# 14 kDa phosphohistidine phosphatase (phpt1), Danio rerio [Q6DC18]

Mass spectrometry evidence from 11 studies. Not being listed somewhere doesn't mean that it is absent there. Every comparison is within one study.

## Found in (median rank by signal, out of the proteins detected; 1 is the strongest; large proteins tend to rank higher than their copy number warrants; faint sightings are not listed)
  endothelial cells | no. 680 of 2000 (1 study)
  medulla oblongata | no. 400 of 580 (1 study)
  embryo | no. 1100 of 2700 (2 studies, 840 to 1400)
  sperm | no. 1600 of 4700 (1 study)
  eye | no. 1400 of 2700 (1 study)
  larval trunk | no. 2300 of 5700 (1 study)
  PAC2 cells | no. 2700 of 6400 (1 study)
  atrium | no. 2500 of 5300 (1 study)
  ventricle | no. 2700 of 5000 (1 study)
  liver | no. 3300 of 5200 (1 study)

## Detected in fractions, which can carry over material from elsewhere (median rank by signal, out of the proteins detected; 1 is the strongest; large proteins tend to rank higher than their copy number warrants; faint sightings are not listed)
  lens, cortex | no. 460 of 1600 (1 study)